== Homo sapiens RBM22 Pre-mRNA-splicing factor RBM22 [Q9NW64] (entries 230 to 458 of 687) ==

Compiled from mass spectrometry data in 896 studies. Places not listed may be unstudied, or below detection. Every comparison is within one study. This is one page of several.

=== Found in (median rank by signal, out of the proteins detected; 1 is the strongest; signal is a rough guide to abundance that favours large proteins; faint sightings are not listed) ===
  HFFF2 cells	#2300 of 6700 (1 study)
  SW1990 cells	#2300 of 7000 (1 study)
  iPSC-derived cardiomyocytes	#2200 of 6100 (6 studies, 1300 to 4000)
  pancreatic cancer cells	#2200 of 6300 (3 studies, 1900 to 2500)
  pancreas	#2200 of 6200 (1 study)
  KM12 cells	#2100 of 5500 (2 studies, 1600 to 2500)
  HBLAK cells	#1400 of 2400 (1 study)
  UT-7 cells	#2100 of 5900 (1 study)
  JHOC-5 cells	#2300 of 6900 (2 studies, 1700 to 2900)
  AC16 cells	#2300 of 6500 (2 studies, 2200 to 2300)
  SKM-1 cells	#2200 of 6000 (1 study)
  T47D cells	#2100 of 5600 (5 studies, 1100 to 3100)
  HBEC3-KT cells	#1900 of 4600 (1 study)
  choroid plexus organoids	#2200 of 6300 (1 study)
  A549 cells (Homo sapiens with Simian adenovirus Y25 with Severe acute respiratory syndrome coronavirus 2)	#2300 of 6400 (1 study)
  lymphoma cell lines	#2700 of 9100 (1 study)
  iPSC-derived astrocytes (Homo sapiens with JC polyomavirus)	#2500 of 7600 (1 study)
  neural stem cell spheroids	#1500 of 2600 (1 study)
  HT-29 cells	#2400 of 7100 (6 studies, 1400 to 3400)
  AsPC-1 cells	#2100 of 5300 (2 studies, 2000 to 2200)
  THP-1 cells (Homo sapiens with Semliki Forest virus)	#2000 of 4900 (1 study)
  lung	#2700 of 8800 (3 studies, 2200 to 3900)
  HMC3 cells	#2600 of 8100 (2 studies, 1800 to 3300)
  KBM-7 cells	#2500 of 7500 (1 study)
  mammary xenograft tumor (Homo sapiens with Mus musculus)	#2600 of 8100 (1 study)
  HaCaT cells	#2400 of 7100 (4 studies, 2000 to 2800)
  Ewing sarcoma cells	#2500 of 7300 (1 study)
  SK-N-BE(2) cells (Homo sapiens with Human alphaherpesvirus 3)	#2200 of 5600 (1 study)
  ME-1 cells	#2200 of 5800 (1 study)
  CD4+ CAR-T cells	#2100 of 5100 (1 study)
  iPSC-derived podocytes	#1700 of 3400 (1 study)
  intermediate monocytes	#1800 of 4100 (1 study)
  MOLM-13 cells	#2200 of 5800 (3 studies, 1500 to 2700)
  HCT116 cells	#2100 of 5400 (31 studies, middle half 1700 to 2400)
  MDA-MB-468 cells	#2300 of 6200 (4 studies, 2000 to 2900)
  Panc-1 cells	#2300 of 6600 (5 studies, 1900 to 3200)
  endothelial colony forming cells	#2600 of 8300 (1 study)
  aortic endothelial cells	#2700 of 8600 (1 study)
  BE(2)-C cells	#2100 of 5400 (2 studies, 1800 to 2500)
  cultured cancer cells	#2700 of 8300 (1 study)
  iPSC-derived midbrain progenitor cells	#2400 of 6700 (1 study)
  U2OS cells	#2100 of 5200 (18 studies, middle half 1900 to 2700)
  HK-2 cells	#2000 of 4600 (2 studies, 1400 to 2600)
  stem cell-derived cerebral organoids	#2200 of 5600 (1 study)
  BEAS-2B cells	#2100 of 5100 (2 studies, 1500 to 2700)
  PeTa cells	#1800 of 3700 (1 study)
  brain endothelial cells	#2700 of 8500 (1 study)
  RD cells	#2600 of 7700 (2 studies, 1500 to 3600)
  skin fibroblasts	#2200 of 5700 (3 studies, 2200 to 3700)
  WM239A cells	#2500 of 7200 (1 study)
  liver sinusoidal endothelial cells	#2400 of 6800 (1 study)
  CD34+ hematopoietic stem/progenitor cells	#2500 of 7000 (1 study)
  KM12C cells	#2400 of 6800 (1 study)
  KARPAS-45 cells	#1700 of 3400 (1 study)
  OE33 cells	#2000 of 4600 (2 studies, 1700 to 2200)
  SK-N-BE(2) cells	#2400 of 6600 (2 studies, 1900 to 2900)
  LOUCY cells	#1800 of 3600 (1 study)
  H1299 cells	#2500 of 7300 (3 studies, 2000 to 4300)
  CCRF-CEM cells	#1800 of 3600 (1 study)
  valve interstitial cells	#2600 of 7600 (1 study)
  Ishikawa cells	#2200 of 5400 (2 studies, 1700 to 2600)
  SK-OV-3 cells	#2100 of 4800 (3 studies, 1400 to 3200)
  SCaBER cells	#2200 of 5400 (1 study)
  HPAC cells	#2400 of 6100 (1 study)
  BJ-5ta cells	#2400 of 6400 (1 study)
  DAOY cells	#2300 of 5900 (2 studies, 1400 to 3300)
  143B cells	#2000 of 4500 (1 study)
  SU.86.86 cells	#2700 of 7900 (1 study)
  lung endothelial cells	#2800 of 8500 (1 study)
  MDA-MB-231 cells	#2200 of 5300 (26 studies, middle half 1700 to 2500)
  MM6 cells	#2400 of 5900 (1 study)
  SaOS-2 cells	#2200 of 5400 (2 studies, 1000 to 3400)
  HFFF-TERT fibroblasts	#2500 of 6900 (2 studies, 1900 to 3100)
  fibroblasts (Homo sapiens with human cytomegalovirus)	#2500 of 6600 (1 study)
  HSB-2 cells	#1800 of 3300 (1 study)
  MRC-5 cells (Homo sapiens with Simian adenovirus Y25 with Severe acute respiratory syndrome coronavirus 2)	#2400 of 5900 (1 study)
  hTERT RPE-1 cells	#2600 of 7100 (3 studies, 2300 to 2800)
  cultured adipocytes	#2400 of 6000 (1 study)
  C1R cells	#1500 of 2200 (1 study)
  frontal lobe	#1700 of 3000 (1 study)
  nasal mucosa	#2000 of 4000 (1 study)
  activated CD4+ T cells	#1800 of 3400 (1 study)
  brainstem organoids	#1700 of 3000 (1 study)
  P12-ICHIKAWA cells	#1800 of 3300 (1 study)
  Caki-1 cells	#1800 of 3400 (1 study)
  IMR-90 cells	#2700 of 7500 (1 study)
  SNU-387 cells	#2500 of 6300 (2 studies, 2200 to 2800)
  kidney endothelial cells	#2900 of 8500 (1 study)
  HFFF-TERT fibroblasts (Homo sapiens with Human betaherpesvirus 5)	#2600 of 7000 (2 studies, 2100 to 3200)
  low-grade serous ovarian carcinoma cell lines	#2300 of 5500 (1 study)
  ML-2 cells	#2400 of 5800 (1 study)
  A549-ACE2 cells	#2400 of 5700 (3 studies, 1700 to 2700)
  NCI-H292 cells	#2400 of 6000 (1 study)
  Ewing sarcoma xenograft tumors (Homo sapiens with Mus musculus)	#2400 of 5600 (1 study)
  DU145 cells	#2500 of 6200 (2 studies, 1800 to 3200)
  BxPC-3 cells	#1800 of 3400 (2 studies)
  K029A cells	#2600 of 6600 (1 study)
  HepG2 cells	#2500 of 6200 (19 studies, middle half 2000 to 2800)
  SK-N-BE(2)-C cells	#2200 of 4700 (1 study)
  A673 cells	#2500 of 5900 (2 studies, 2300 to 2600)
  ECRF24 cells	#1800 of 3300 (1 study)
  T cells	#2000 of 4000 (5 studies, 1300 to 3100)
  MOLT-16 cells	#1900 of 3400 (1 study)
  PEER cells	#1900 of 3400 (1 study)
  cortical plate	#1600 of 2600 (1 study)
  pancreatic tumor	#2900 of 8200 (2 studies, 2200 to 3600)
  kidney organoids	#2000 of 3800 (2 studies, 1900 to 2000)
  TT cells	#2900 of 8100 (1 study)
  brain	#2600 of 6300 (1 study)
  monocyte-derived macrophages	#2400 of 5800 (3 studies, 1900 to 2600)
  A549-hACE2 cells (Homo sapiens with Severe acute respiratory syndrome coronavirus 2)	#2600 of 6700 (1 study)
  bone marrow plasma cells	#2300 of 4900 (2 studies, 2200 to 2300)
  induced neurons	#2700 of 6700 (4 studies, 2000 to 2900)
  MRC-5 cells	#2500 of 5900 (1 study)
  THP-1 macrophages	#2400 of 5500 (7 studies, 1400 to 2600)
  HCT-15 cells	#2500 of 5900 (2 studies, 2200 to 2800)
  OCI-AML3 cells	#2100 of 4300 (3 studies, 1400 to 2200)
  ALL-SIL cells	#1900 of 3300 (1 study)
  KG-1 cells	#2500 of 6000 (1 study)
  NCI-H2030 cells	#2500 of 5600 (2 studies, 2100 to 2800)
  A549-ACE2 cells (Homo sapiens with Severe acute respiratory syndrome coronavirus 2)	#2500 of 5700 (3 studies, 1800 to 2700)
  HFFF-TERT fibroblasts (Homo sapiens with Vaccinia virus)	#2700 of 6900 (2 studies, 2000 to 3500)
  KM12SM cells	#2700 of 6700 (1 study)
  RPTEC/TERT1 cells	#2100 of 4000 (1 study)
  pluripotent stem cells	#2500 of 5600 (1 study)
  SUP-T1 cells	#1800 of 3100 (1 study)
  liver endothelial cells	#3000 of 8400 (1 study)
  HEL92.1.7 cells	#2500 of 5800 (1 study)
  cardiac endothelial cells	#3000 of 8400 (1 study)
  testis	#2500 of 5700 (1 study)
  LS1034 cells	#2900 of 7900 (1 study)
  THP-1 macrophages (Homo sapiens with Vaccinia virus)	#2800 of 7200 (1 study)
  tonsil	#2400 of 5000 (1 study)
  LX-2 cells	#2800 of 7300 (2 studies, 2700 to 3000)
  U251 cells	#2500 of 5400 (3 studies, 1500 to 3200)
  ARPE-19 cells	#2700 of 6600 (2 studies, 2100 to 3300)
  NCH82 cells	#1700 of 2600 (1 study)
  dermal microvascular endothelial cells	#2700 of 6700 (2 studies, 2500 to 3000)
  transplanted colon organoids	#2300 of 4700 (1 study)
  SET-2 cells	#2600 of 5900 (1 study)
  low-density neutrophils	#1900 of 3200 (1 study)
  Burkitt lymphoma tumor	#2300 of 4900 (1 study)
  cartilage chondrocytes	#1900 of 3100 (1 study)
  COR-L24 cells	#3100 of 8500 (1 study)
  lung tumor	#2800 of 6800 (2 studies, 1900 to 3700)
  PC-3 cells	#2800 of 6900 (7 studies, 1900 to 3800)
  pericytes	#2700 of 6500 (1 study)
  colon cancer cells	#2700 of 6100 (1 study)
  22Rv1 cells	#2500 of 5200 (7 studies, 1400 to 3000)
  A549 cells (Homo sapiens with Influenza A virus)	#2900 of 7100 (4 studies, 2300 to 3100)
  Capan-2 cells	#2400 of 4900 (1 study)
  GAMG cells	#2900 of 7000 (2 studies, 2300 to 3400)
  A549-hACE2 cells	#2800 of 6700 (1 study)
  bladder cancer cell lines	#2400 of 4900 (1 study)
  WaGa cells (Homo sapiens with Merkel cell polyomavirus)	#2200 of 4200 (1 study)
  Caki-2 cells	#2000 of 3300 (1 study)
  skin-derived mast cells	#2200 of 4100 (1 study)
  AML blasts	#2600 of 5800 (2 studies, 1800 to 3500)
  LNCaP AI cells	#2800 of 6700 (1 study)
  MelJuSo cells	#2400 of 5000 (2 studies, 1800 to 3100)
  NB1 cells	#3100 of 8300 (2 studies, 2800 to 3500)
  HPNE cells	#2400 of 4900 (1 study)
  blood outgrowth endothelial cells	#3200 of 8300 (1 study)
  tumor pericytes	#2600 of 5600 (1 study)
  HT-1080 cells	#2500 of 5000 (5 studies, 1000 to 3000)
  MCF10A cells	#2900 of 6800 (6 studies, 1500 to 3300)
  nasal epithelium ALI culture (Homo sapiens with Severe acute respiratory syndrome coronavirus 2)	#2300 of 4300 (1 study)
  LPS141 cells	#2900 of 6600 (1 study)
  MFM223 and MDA-MB-231 cells	#3000 of 6900 (1 study)
  colorectal adenoma	#2600 of 5200 (2 studies, 2300 to 2800)
  RPE1 cells	#2500 of 5100 (2 studies, 2200 to 2900)
  KG-1a cells	#2700 of 6000 (1 study)
  Huh7 xenograft tumor (Homo sapiens with Mus musculus)	#2400 of 4400 (1 study)
  skull	#2500 of 5100 (1 study)
  VCaP cells	#2800 of 6300 (2 studies)
  CD34+ bone marrow cells	#2300 of 4100 (1 study)
  Panc 10.05 cells	#2600 of 5500 (1 study)
  prostate cancer organoids	#3000 of 7100 (1 study)
  hESC-derived organoids	#3000 of 7200 (1 study)
  nasal epithelium ALI culture	#2300 of 4300 (1 study)
  A2780 cells	#2800 of 6100 (4 studies, 1100 to 3100)
  NB4 cells	#2500 of 4900 (2 studies)
  OV81.2 cells	#3000 of 7200 (1 study)
  H460 cells	#2500 of 4800 (2 studies, 1900 to 3000)
  A549 cells (Homo sapiens with Human adenovirus C serotype 5)	#2700 of 5600 (1 study)
  NT2-D1 cells	#2500 of 4800 (1 study)
  SK-BR-3 cells	#2700 of 5600 (3 studies, 190 to 3000)
  A549-ACE2 cells (Homo sapiens with Severe acute respiratory syndrome-related coronavirus)	#2700 of 5700 (1 study)
  HL-60 cells	#2700 of 5700 (3 studies, 2000 to 3000)
  iPS cells	#2200 of 3800 (4 studies, 2100 to 2700)
  ACHN cells	#2100 of 3400 (1 study)
  SK-N-SH cells	#2100 of 3300 (1 study)
  iPSC-derived retinal pigment epithelium	#3200 of 7600 (1 study)
  lentoid bodies	#3400 of 8700 (1 study)
  astrocytes (Homo sapiens with Human immunodeficiency virus 1 with Severe acute respiratory syndrome coronavirus 2)	#2700 of 5600 (1 study)
  pleura	#2700 of 5500 (1 study)
  iPSC-derived endothelial cells	#3000 of 6700 (1 study)
  HPAF-II cells	#2600 of 4900 (1 study)
  dentate gyrus	#2600 of 4900 (1 study)
  Expi293F cells	#2100 of 3400 (1 study)
  endothelial cells	#2400 of 4300 (1 study)
  pericytes (Homo sapiens with Human immunodeficiency virus 1 with Severe acute respiratory syndrome coronavirus 2)	#3000 of 6500 (1 study)
  ovarian carcinoma	#2500 of 4400 (1 study)
  A549 cells (Homo sapiens with Influenza B virus)	#2700 of 5300 (1 study)
  MKL-1 cells (Homo sapiens with Merkel cell polyomavirus)	#2300 of 3900 (1 study)
  OCI cells	#2000 of 2900 (1 study)
  metastatic pancreatic ductal adenocarcinoma tumor	#3100 of 7000 (1 study)
  CD3+ T cells	#2100 of 3100 (1 study)
  naive pluripotent stem cells	#2500 of 4300 (1 study)
  iPSC-derived microglia	#3100 of 6700 (2 studies, 2800 to 3300)
  keratinocytes	#2400 of 4200 (3 studies, 2000 to 2600)
  BT40 cells	#2600 of 4600 (1 study)
  astrocytes	#2800 of 5600 (1 study)
  urothelial cells	#3300 of 7500 (1 study)
  renal proximal tubular epithelial cells	#3300 of 7500 (1 study)
  SeAx cells	#2200 of 3500 (1 study)
  astrocytes (Homo sapiens with Severe acute respiratory syndrome coronavirus 2)	#2800 of 5600 (1 study)
  ovarian tumor	#3200 of 7300 (3 studies, 2200 to 3200)
  melanoma	#3200 of 7300 (3 studies, 2800 to 3900)
  adipose-derived stem cells	#2100 of 3100 (1 study)
  CuFi-5 cells	#2300 of 3700 (1 study)
  iPSC-derived astrocytes	#3200 of 6900 (2 studies, 2700 to 3600)
  bone marrow mesenchymal progenitor cells	#2300 of 3500 (1 study)
  A431/CCKBR cells	#2300 of 3500 (1 study)
  kidney tubulointerstitium	#3200 of 6800 (1 study)
  neutrophils	#2400 of 4000 (2 studies, 2000 to 2900)
  pericytes (Homo sapiens with Severe acute respiratory syndrome coronavirus 2)	#3100 of 6500 (1 study)
  renal proximal tubular epithelial cells (Homo sapiens with BK polyomavirus)	#3400 of 7500 (1 study)
  monocyte-derived mature dendritic cells	#2400 of 3800 (1 study)